GLN2 (Glutamine synthetase) in Chlamydomonas reinhardtii

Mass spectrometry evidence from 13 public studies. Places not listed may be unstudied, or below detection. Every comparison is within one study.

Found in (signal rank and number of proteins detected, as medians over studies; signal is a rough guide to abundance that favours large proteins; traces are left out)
- cultured cells — no. 130 of 1900 (10 studies, middle half 100 to 140)

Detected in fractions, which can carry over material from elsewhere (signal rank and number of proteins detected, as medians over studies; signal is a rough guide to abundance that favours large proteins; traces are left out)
- cultured cells, thylakoids — no. 210 of 2200 (1 study)
- thylakoids, BN-PAGE gel region — no. 170 of 820 (1 study)
- cultured cells, membranes — no. 290 of 1800 (1 study)
- cultured cells, culture medium — no. 190 of 690 (1 study)